Streptomyces coelicolor Putative aminotransferase (SCO1546)

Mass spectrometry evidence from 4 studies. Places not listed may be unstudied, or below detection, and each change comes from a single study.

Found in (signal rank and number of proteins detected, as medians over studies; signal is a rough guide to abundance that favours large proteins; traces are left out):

cultured cells  #700 of 1900 (4 studies, 410 to 1400)

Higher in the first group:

strain 2H1I vs wild type — Streptomyces coelicolor colonies grown on SFM agar — 4.1-fold (n=3)
strain 9H1A vs wild type — Streptomyces coelicolor colonies grown on SFM agar — 4.9-fold (n=3)